# Protein composition of xylem sap from hydroponic tomato plants with normal manganese supply (rows 1–203 of 813)

Tomato plants were grown in half-strength Hoagland nutrient solution containing a normal manganese supply (4.6 µM MnCl2). They were then cut just above the root system, and the fluid that root pressure pushed out of the stump was collected as xylem sap. Fluid from the first few minutes was discarded to limit contamination from damaged cells. Xylem sap carries water and ions from the roots to the shoot and contains mostly secreted, cell-wall-associated proteins.

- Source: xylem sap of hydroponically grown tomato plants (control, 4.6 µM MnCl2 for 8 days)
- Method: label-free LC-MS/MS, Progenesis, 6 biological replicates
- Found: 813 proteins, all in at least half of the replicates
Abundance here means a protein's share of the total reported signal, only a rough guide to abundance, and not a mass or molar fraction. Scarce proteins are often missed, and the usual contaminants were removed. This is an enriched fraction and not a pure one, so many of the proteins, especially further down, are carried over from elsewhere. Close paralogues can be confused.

1. Solyc02g064970.3.1 Peroxidase  12%
2. Solyc08g067100.2.1 Eukaryotic aspartyl protease family protein (AHRD V3.3 *** AT5G10770.1)  8.6%
3. FRK2 Fructokinase-2  4.6%
4. Solyc12g094620.2.1 catalase  4.4%
5. Solyc01g015080.3.1 Peroxidase (AHRD V3.3 *** K4AUE2_SOLLC)  4.1%
6. Solyc06g076630.3.1 Peroxidase (AHRD V3.3 *** K4CA23_SOLLC)  3%
7. Solyc03g079880.3.1 Protease inhibitor/seed storage/lipid transfer family protein (AHRD V3.3 *** B9HHI8_POPTR)  2.3%
8. Solyc05g014470.3.1 glyceraldehyde 3-phosphate dehydrogenase  1.8%
9. Solyc04g078110.1.1 serine protease SBT1  1.7%
10. CYP Peptidyl-prolyl cis-trans isomerase  1.7%
11. Solyc07g066600.3.1 phosphoglycerate kinase (AHRD V3.3 *** AT1G79550.2)  1.5%
12. Solyc04g011510.3.1 triosephosphate isomerase (AHRD V3.3 *** AT3G55440.1)  1.4%
13. Solyc08g067500.1.1 Non-specific lipid-transfer protein (AHRD V3.3 *** K4CLX6_SOLLC)  1.3%
14. Solyc01g104950.3.1  1.3%
15. Solyc01g091530.3.1 Fasciclin-like arabinogalactan protein (AHRD V3.3 *** E3WHD6_9ROSI)  1.1%
16. Solyc06g074850.3.1 Carboxypeptidase (AHRD V3.3 *** K4C9K1_SOLLC)  1.1%
17. Solyc09g090140.3.1 ferredoxin 1  1.1%
18. Solyc02g090470.3.1 Peroxidase (AHRD V3.3 *** K4BCJ6_SOLLC)  1%
19. Solyc05g049980.3.1 Pectin lyase-like superfamily protein (AHRD V3.3 *** AT3G61490.4)  1%
20. Solyc12g005860.2.1 Aconitate hydratase (AHRD V3.3 *** K4DBC4_SOLLC)  0.97%
21. Solyc04g081810.3.1 Subtilisin-like protease (AHRD V3.3 *** A0A0B2PIS0_GLYSO)  0.92%
22. Solyc02g079500.4.1  0.86%
23. Solyc12g088760.1.1 Subtilisin-like protease (AHRD V3.3 *** W9SHY0_9ROSA)  0.85%
24. Solyc09g007520.3.1 Peroxidase (AHRD V3.3 *** K4CQE1_SOLLC)  0.83%
25. PGH1 Enolase  0.81%
26. Solyc11g011960.2.1 UDP-GLUCOSE PYROPHOSPHORYLASE 1 (AHRD V3.3 *** AT3G03250.1)  0.8%
27. Solyc07g065110.1.1 Lipid transfer protein (AHRD V3.3 *** G7J041_MEDTR)  0.79%
28. Solyc10g081510.2.1 ethylene-responsive methionine synthase  0.78%
29. Solyc08g062910.3.1 Elongation factor 2 (AHRD V3.3 *** EF2_ARATH)  0.75%
30. Solyc02g090450.3.1 Sl Peroxidase  0.75%
31. Solyc01g096450.3.1 Aspartic proteinase nepenthesin-1-like protein (AHRD V3.3 *** T2DNA5_PHAVU)  0.7%
32. Solyc09g009390.3.1 Monodehydroascorbate reductase (AHRD V3.3 *** MDAR_SOLLC)  0.65%
33. Solyc07g052510.4.1 peroxidase (TPX1)  0.62%
34. Solyc07g062650.3.1 Malate dehydrogenase (AHRD V3.3 *** K4CGU8_SOLLC)  0.6%
35. Solyc10g074920.2.1 Mannan endo-1,4-beta-mannosidase-like protein (AHRD V3.3 *** G7LAQ6_MEDTR)  0.59%
36. Solyc03g044097.1.1 Peroxidase (AHRD V3.3 *** K4BG30_SOLLC)  0.53%
37. Solyc09g009260.3.1 fructose-1,6-bisphosphate aldolase  0.52%
38. Solyc05g054760.3.1 dehydroascorbate reductase 1  0.49%
39. Solyc01g089970.3.1 Nucleoside diphosphate kinase (AHRD V3.3 *** NDK_CAPAN)  0.48%
40. Solyc01g108320.3.1 Peroxidase (AHRD V3.3 *** K4B348_SOLLC)  0.47%
41. Solyc12g056960.2.1 Glucan 1,3-beta-glucosidase (AHRD V3.3 *** A0A151TZN5_CAJCA)  0.46%
42. Solyc01g098645.1.1 GDSL esterase/lipase (AHRD V3.3 *** W9SXJ5_9ROSA)  0.45%
43. Solyc05g054590.3.1 UDP-glucuronate decarboxylase 1 (AHRD V3.3 *** Q6IVK5_TOBAC)  0.43%
44. Solyc10g007600.3.1 glycolate oxidase  0.43%
45. Solyc04g011400.3.1 UDP-glucuronate decarboxylase 1 (AHRD V3.3 *** Q6IVK5_TOBAC)  0.43%
46. LapN Neutral leucine aminopeptidase, chloroplastic  0.42%
47. Solyc04g080550.3.1 Isoflavone reductase-like protein (AHRD V3.3 *** ALL12_OLEEU)  0.4%
48. Solyc04g076190.1.1 Aspartic proteinase nepenthesin-1 (AHRD V3.3 *** W9S5L1_9ROSA)  0.4%
49. Solyc08g081480.3.1 Pectin lyase-like superfamily protein (AHRD V3.3 *** AT4G23500.1)  0.4%
50. Solyc06g072220.1.1 Kunitz trypsin inhibitor (AHRD V3.3 *** B8Y888_TOBAC)  0.38%
51. Solyc06g072230.1.1 Kunitz trypsin inhibitor (AHRD V3.3 *** B8Y888_TOBAC)  0.38%
52. Solyc10g081120.2.1 alpha-L-arabinofuranosidase  0.35%
53. Solyc02g080630.3.1 Lactoylglutathione lyase (AHRD V3.3 *** K4B9T4_SOLLC)  0.35%
54. Solyc04g045340.3.1 Phosphoglucomutase, putative (AHRD V3.3 *** B9SP64_RICCO)  0.34%
55. Solyc07g052480.3.1 isocitrate lyase LEU18678  0.34%
56. Solyc11g069270.2.1 Beta-galactosidase (AHRD V3.3 *** E3UVW7_SOLLC)  0.33%
57. Solyc07g044840.3.1 2,3-bisphosphoglycerate-independent phosphoglycerate mutase (AHRD V3.3 *** PMGI_TOBAC)  0.31%
58. Solyc06g005360.3.1 Actin-depolymerizing factor family protein (AHRD V3.3 *** B9HPK1_POPTR)  0.31%
59. Solyc07g052350.3.1 Aconitate hydratase (AHRD V3.3 *** K4CFD4_SOLLC)  0.31%
60. Solyc05g053810.3.1 Serine hydroxymethyltransferase (AHRD V3.3 *** M1BAA6_SOLTU)  0.29%
61. Solyc01g107590.3.1 Cinnamyl alcohol dehydrogenase (AHRD V3.3 *** C1IC55_GOSHI)  0.29%
62. Solyc04g080850.3.1 Thioredoxin (AHRD V3.3 *** Q201Z4_9SOLN)  0.29%
63. Solyc05g008600.3.1 Fructose-bisphosphate aldolase (AHRD V3.3 *** K4BX34_SOLLC)  0.28%
64. Solyc02g065470.1.1 pathogenesis-related protein-1-like protein (AHRD V3.3 *** AT2G19990.1)  0.27%
65. Solyc08g079900.3.1 subtilisin-like protease  0.27%
66. Solyc01g105070.3.1 LECEVI16G peroxidase precursor  0.26%
67. Solyc08g081530.3.1 monodehydroascorbate reductase  0.26%
68. Solyc07g065120.3.1 Glycerophosphoryl diester phosphodiesterase, putative (AHRD V3.3 *** B9SSQ8_RICCO)  0.25%
69. Solyc06g071920.3.1 Glyceraldehyde-3-phosphate dehydrogenase (AHRD V3.3 *** C9DRQ8_SOLCH)  0.25%
70. Solyc02g087250.3.1 Chloroplastic group IIA intron splicing facilitator CRS1, chloroplastic (AHRD V3.3 *** A0A0B0PGC2_GOSAR)  0.25%
71. Solyc10g038130.2.1 Pectinacetylesterase family protein (AHRD V3.3 *** AT2G46930.1)  0.23%
72. Solyc04g082140.3.1 pectinesterase  0.23%
73. Solyc09g056385.1.1 auxin-induced in root cultures-like protein (AHRD V3.3 *** AT3G07390.1)  0.23%
74. Solyc02g084440.3.1 Fructose-bisphosphate aldolase  0.22%
75. Solyc01g102390.3.1 Germin-like protein (AHRD V1 ***- O65358_SOLTU)%3B contains Interpro domain(s) IPR014710 RmlC-like jelly roll fold  0.21%
76. Solyc01g109570.3.1 Beta-1,3-glucanase 12 (AHRD V3.3 *** K9MBD2_SOLTU)  0.21%
77. Solyc10g047430.1.1 LOW QUALITY:Ribulose bisphosphate carboxylase large chain (AHRD V3.3 *-* Q6SSH3_9SPER)  0.2%
78. Solyc07g020860.3.1 Peroxiredoxin (AHRD V3.3 *** D2D300_GOSHI)  0.2%
79. Solyc09g072660.3.1 FAD-binding Berberine family protein (AHRD V3.3 *** A0A061G813_THECC)  0.2%
80. Solyc08g041870.3.1 Aspartate aminotransferase (AHRD V3.3 *** K4CK47_SOLLC)  0.19%
81. Solyc01g009990.3.1 Peptidyl-prolyl cis-trans isomerase (AHRD V3.3 *** K4ATJ4_SOLLC)  0.18%
82. Solyc04g077190.3.1 Endo-1,4-beta-xylanase A (AHRD V3.3 *** A0A0B2QB53_GLYSO)  0.18%
83. Solyc08g014340.3.1 Cysteine synthase (AHRD V3.3 *** K4CJ67_SOLLC)  0.18%
84. Solyc06g062950.1.1 Subtilisin-like protease (AHRD V3.3 *** W9SXT6_9ROSA)  0.18%
85. Solyc02g092670.1.1 Subtilisin-like protease (AHRD V3.3 *** A9XG40_TOBAC)  0.17%
86. Solyc09g064370.3.1 Alcohol dehydrogenase (AHRD V3.3 *** ADH_FRAAN)  0.17%
87. Solyc05g050970.3.1 Transketolase (AHRD V3.3 *** AT2G45290.2)  0.17%
88. Solyc03g093360.3.1 PLAT domain-containing protein 1 (AHRD V3.3 *** PLAT1_ARATH)  0.16%
89. Solyc09g072700.3.1 Peroxidase (AHRD V3.3 *** K4CUU6_SOLLC)  0.16%
90. Solyc09g075460.3.1 Pectin lyase-like superfamily protein (AHRD V3.3 *** AT3G16850.1)  0.16%
91. Solyc04g016360.3.1 S-formylglutathione hydrolase (AHRD V3.3 *** K4BQD6_SOLLC)  0.15%
92. Solyc01g006300.3.1  0.15%
93. Solyc01g111120.3.1 triosephosphate isomerase (AHRD V3.3 *** AT2G21170.3)  0.15%
94. Solyc10g005960.1.1 Fasciclin-like arabinogalactan protein (AHRD V3.3 *** A0A072UY96_MEDTR)  0.14%
95. Solyc12g088670.2.1 cysteine protease CYP1  0.14%
96. Solyc02g024050.3.1 Ferredoxin--NADP reductase (AHRD V3.3 *** K4B553_SOLLC)  0.13%
97. Solyc08g068420.3.1 L-gulonolactone oxidase (AHRD V3.3 *** A0A151T9K5_CAJCA)  0.12%
98. Solyc01g067740.3.1 Superoxide dismutase  0.12%
99. Solyc11g005770.2.1 pectinesterase family protein  0.12%
100. Solyc10g083570.2.1 Fructose-bisphosphate aldolase (AHRD V3.3 *** K4D3E4_SOLLC)  0.12%
101. Solyc07g063733.1.1 Ferredoxin-like protein (AHRD V3.3 *** G7J8F5_MEDTR)  0.12%
102. Solyc01g112000.3.1 expansin-like protein precursor 1  0.12%
103. Solyc06g073280.3.1 Aminotransferase (AHRD V3.3 *** C1FDC5_MICCC)  0.12%
104. Solyc12g014420.2.1 Glucan endo-1,3-beta-glucosidase, putative (AHRD V3.3 *** B9SU04_RICCO)  0.12%
105. Solyc09g010930.3.1 NAD(P)-binding rossmann-fold protein (AHRD V3.3 *** I3TAJ6_MEDTR)  0.11%
106. Solyc06g068860.3.1 Alpha-mannosidase (AHRD V3.3 *** E0XN34_SOLLC)  0.11%
107. Solyc10g084240.2.1 Peroxidase (AHRD V3.3 *** K4D3L0_SOLLC)  0.11%
108. Solyc07g044860.3.1 psbXphotosystem II 23 kDa protein  0.11%
109. Solyc12g099160.2.1 serine carboxypeptidase family protein  0.11%
110. Solyc04g072000.3.1 Chitinase (AHRD V3.3 *** A0A1B1HY32_9APIA)  0.11%
111. Solyc10g086190.2.1 Adenosine kinase, putative (AHRD V3.3 *** B9T0A9_RICCO)  0.1%
112. Solyc01g006900.3.1 MD-2-related lipid recognition domain-containing protein / ML domain-containing protein (AHRD V3.3 *** AT3G11780.1)  0.1%
113. Q01413 Glucan endo-1,3-beta-glucosidase B  0.1%
114. Solyc01g103450.3.1 Heat shock protein 70 (AHRD V3.3 *** Q39641_CUCSA)  0.1%
115. Solyc10g005670.2.1 4-hydroxy-4-methyl-2-oxoglutarate aldolase (AHRD V3.3 *** M1ASF0_SOLTU)  0.1%
116. PETE Plastocyanin, chloroplastic  0.099%
117. Solyc09g075810.3.1 Early nodulin-like protein (AHRD V3.3 *** A0A0K9P6C2_ZOSMR)  0.098%
118. Solyc07g044930.3.1 ATP-dependent RNA helicase, putative (AHRD V3.3 *** B9S326_RICCO)  0.096%
119. Solyc01g060085.1.1 Ribulose bisphosphate carboxylase large chain (AHRD V3.3 *-* RBL_LAVLA)  0.096%
120. Solyc07g051850.3.1 Aspartic proteinase, putative (AHRD V3.3 *** B9SVA7_RICCO)  0.095%
121. Solyc10g084325.1.1 Subtilisin-like protease (AHRD V3.3 *** O82777_SOLLC)  0.094%
122. Solyc07g062210.3.1 Trichome birefringence-like protein (AHRD V3.3 *** G7IKB9_MEDTR)  0.094%
123. Solyc07g042520.3.1 Sucrose synthase (AHRD V3.3 *** M1B219_SOLTU)  0.094%
124. Solyc10g076450.2.1 Ethylene-overproduction protein 1 (AHRD V3.3 *** W9R4D2_9ROSA)  0.093%
125. Solyc04g082630.3.1 Glyceraldehyde-3-phosphate dehydrogenase (AHRD V3.3 *** K4BVZ0_SOLLC)  0.093%
126. Solyc01g111450.3.1 LEY14339 proteasome, alpha subunit  0.092%
127. Solyc02g079950.3.1 photosystem II oxygen-evolving complex protein 3  0.092%
128. Solyc04g082710.3.1 Cysteine protease, putative (AHRD V3.3 *** B9R8S7_RICCO)  0.09%
129. Solyc07g007670.3.1 Purple acid phosphatase (AHRD V3.3 *** K4CBN7_SOLLC)  0.088%
130. Solyc08g016510.3.1 Proteasome subunit alpha type (AHRD V3.3 *** M1AKV3_SOLTU)  0.087%
131. Solyc03g019790.3.1 alpha-galactosidase  0.083%
132. Solyc10g018300.2.1 Transketolase (AHRD V3.3 *** AT3G60750.1)  0.083%
133. Solyc04g008730.3.1 Alpha-galactosidase (AHRD V3.3 *** K4BP29_SOLLC)  0.082%
134. Solyc01g006280.3.1 Formate--tetrahydrofolate ligase (AHRD V3.3 *** FTHS_SPIOL)  0.081%
135. Solyc05g050870.3.1 Peroxidase (AHRD V3.3 *** K4C1C0_SOLLC)  0.081%
136. Solyc03g080180.3.1 Caffeic acid O-methyltransferase (AHRD V3.3 *** A0A0G4DCV8_CAPCH)  0.081%
137. Solyc01g005560.3.1 Isocitrate dehydrogenase  0.08%
138. Solyc03g083910.4.1  0.08%
139. Solyc02g091490.4.1  0.079%
140. Solyc06g005940.3.1 Protein disulfide-isomerase (AHRD V3.3 *** K4C376_SOLLC)  0.079%
141. EO 2-methylene-furan-3-one reductase  0.077%
142. Solyc02g088690.3.1 UDP-glucose 6-dehydrogenase family protein (AHRD V3.3 *** AT3G29360.2)  0.077%
143. Solyc03g114500.3.1 Enolase, putative (AHRD V3.3 *** B9RE72_RICCO)  0.076%
144. Solyc01g099770.3.1 meloidogyne-induced giant cell protein DB141  0.074%
145. Solyc12g100120.2.1 DUF1680 domain protein (AHRD V3.3 *** G7JCI1_MEDTR)  0.074%
146. Solyc09g082060.3.1 Cysteine synthase (AHRD V3.3 *** CYSK_SOLTU)  0.074%
147. Solyc05g012260.3.1 Purple acid phosphatase (AHRD V3.3 *** A0A0V0IMQ9_SOLCH)  0.072%
148. Solyc10g005510.3.1 Glyceraldehyde-3-phosphate dehydrogenase (AHRD V3.3 *** K4CX83_SOLLC)  0.071%
149. Solyc10g006650.3.1 Quinone reductase family protein (AHRD V3.3 *** AT4G27270.1)  0.071%
150. Solyc06g059740.3.1 Alcohol dehydrogenase (AHRD V3.3 *** ADH_MALDO)  0.07%
151. AMADH2 Aminoaldehyde dehydrogenase 2  0.07%
152. Solyc12g005720.1.1 Cysteine-rich RLK (Receptor-like kinase) protein (AHRD V3.3 *** G7IKM1_MEDTR)  0.069%
153. Solyc02g084920.3.1 fruit-specific protein TOM2A11  0.069%
154. Solyc01g028810.3.1 Chaperonin-60 beta subunit (AHRD V3.3 *** P93570_SOLTU)  0.069%
155. Solyc07g045440.1.1 Fasciclin-like arabinogalactan protein (AHRD V3.3 *** G7K0M1_MEDTR)  0.068%
156. Solyc06g005160.3.1 Ascorbate peroxidase (AHRD V3.3 *** Q9SMD3_SOLLC)  0.068%
157. Solyc01g010750.3.1 Hop-interacting protein THI113 (AHRD V3.3 *** G8Z279_SOLLC)  0.068%
158. Solyc03g115990.2.1 Malate dehydrogenase (AHRD V3.3 *** A0A061G4A3_THECC)  0.068%
159. Solyc05g008460.3.1 ATP synthase subunit beta (AHRD V3.3 *** A0A0V0IJL8_SOLCH)  0.067%
160. Solyc05g050120.3.1 cytosolic NADP-malic enzyme  0.066%
161. Solyc04g005340.2.1 Alpha-1,4-glucan-protein synthase  0.065%
162. Solyc05g052600.3.1 Sedoheptulose-1,7-bisphosphatase (AHRD V3.3 *** G7JAP0_MEDTR)  0.065%
163. Solyc02g071890.3.1 Histidinol dehydrogenase, chloroplastic (AHRD V3.3 *** K4B8G4_SOLLC)  0.064%
164. Solyc05g009030.3.1 3-isopropylmalate dehydrogenase (AHRD V3.3 *** K4BX77_SOLLC)  0.064%
165. Solyc11g012870.2.1 lysM domain-containing protein  0.063%
166. Solyc02g021400.2.1 40S ribosomal protein S28 (AHRD V3.3 *-* W9SEX7_9ROSA)  0.062%
167. Solyc05g053300.3.1 dihydrolipoamide dehydrogenase precursor  0.062%
168. Solyc03g119690.2.1 Eukaryotic aspartyl protease family protein (AHRD V3.3 *** AT3G18490.1)  0.061%
169. Solyc07g041900.3.1 cysteine proteinase  0.061%
170. Solyc09g090980.3.1 Major allergen Mal d 1 (AHRD V3.3 *** Q84LA7_MALDO)  0.06%
171. PSBO Oxygen-evolving enhancer protein 1, chloroplastic  0.06%
172. Solyc02g083810.3.1 Ferredoxin--NADP reductase (AHRD V3.3 *** A0A0V0I3W8_SOLCH)  0.06%
173. Solyc01g097460.3.1 Ribose 5-phosphate isomerase-related family protein (AHRD V3.3 *** U5GAQ0_POPTR)  0.06%
174. Solyc02g071710.2.1 Lipase, GDSL (AHRD V3.3 *** A0A124S9Z4_CYNCS)  0.059%
175. Solyc04g008280.2.1 4-hydroxy-4-methyl-2-oxoglutarate aldolase (AHRD V3.3 *** K4BNY4_SOLLC)  0.059%
176. Solyc01g080280.3.1 chloroplast glutamine synthetase  0.058%
177. Q93YG7 Profilin-2  0.058%
178. psaD Photosystem I reaction center subunit II, chloroplastic  0.057%
179. Solyc04g071900.3.1 Peroxidase (AHRD V3.3 *** K4BTH7_SOLLC)  0.057%
180. Solyc07g066610.3.1 phosphoglycerate kinase  0.056%
181. Solyc01g106430.3.1 Inorganic pyrophosphatase (AHRD V3.3 *** A0A124SF20_CYNCS)  0.055%
182. Solyc11g051160.2.1 Patellin-like protein (AHRD V3.3 *** A0A072UTX7_MEDTR)  0.055%
183. Solyc00g009020.3.1 MALE GAMETOPHYTE DEFECTIVE 1 (AHRD V3.3 *** AT2G21870.1)  0.055%
184. Solyc07g005960.3.1 Carboxypeptidase (AHRD V3.3 *** K4CB67_SOLLC)  0.055%
185. Solyc01g102330.3.1 Carbohydrate esterase plant-like protein (AHRD V3.3 *** G7J707_MEDTR)  0.055%
186. Solyc02g094050.3.1 Blue copper protein (AHRD V3.3 *** A0A0B2QX32_GLYSO)  0.055%
187. Solyc02g094200.3.1 Nuclear transport factor 2 (AHRD V3.3 *** NTF2_ARATH)  0.054%
188. Solyc06g083790.3.1 succinyl CoA ligase beta subunit  0.054%
189. Solyc02g080810.3.1 Aminomethyltransferase (AHRD V3.3 *** K4B9V1_SOLLC)  0.053%
190. Solyc01g006290.3.1 Peroxidase (AHRD V3.3 *** K4ASJ5_SOLLC)  0.053%
191. P17786 Elongation factor 1-alpha  0.052%
192. Solyc10g075100.2.1 Non-specific lipid-transfer protein (AHRD V3.3 *** Q4A1N1_SOLLC)  0.051%
193. Solyc09g082320.3.1 Proteasome subunit beta type (AHRD V3.3 *** A0A061ELN0_THECC)  0.051%
194. Solyc12g009140.2.1 Proteasome subunit alpha type (AHRD V3.3 *** A0A0V0HRW3_SOLCH)  0.05%
195. Solyc06g082260.3.1 Laccase (AHRD V3.3 *** A0A1B0YZD2_DAUCA)  0.05%
196. Solyc06g049080.3.1 thioredoxin peroxidase 1  0.05%
197. Solyc04g077970.3.1 Adenine phosphoribosyltransferase-like (AHRD V3.3 *** Q2V997_SOLTU)  0.049%
198. Solyc10g005100.3.1 plasma-membrane associated cation-binding protein 1 (AHRD V3.3 *** AT4G20260.6)  0.049%
199. Solyc06g007620.3.1 transmembrane protein, putative (Protein of unknown function, DUF538) (AHRD V3.3 *** AT3G07470.3)  0.049%
200. Solyc07g048090.2.1 Fasciclin-like arabinogalactan protein (AHRD V3.3 *** G7K503_MEDTR)  0.048%
201. Solyc02g068530.3.1 N-acetylglucosamine-1-phosphate uridylyltransferase 1 (AHRD V3.3 *** AT1G31070.2)  0.048%
202. Solyc05g050130.3.1 Acidic endochitinase (AHRD V3.3 *** CHIA_TOBAC)  0.048%
203. Solyc01g103480.3.1 Coatomer subunit delta (AHRD V3.3 *** W9SBM6_9ROSA)  0.047%

Class III peroxidases, aspartic and subtilisin-like proteases, lipid transfer proteins and cell-wall enzymes such as pectin lyase-like proteins are prominent, as expected for an extracellular fluid. Several intracellular enzymes also rank high, including glycolytic enzymes (GAPDH, phosphoglycerate kinase, triosephosphate isomerase, enolase) and ferredoxin. These most likely come from cells broken at the cut surface, or from unconventional secretion.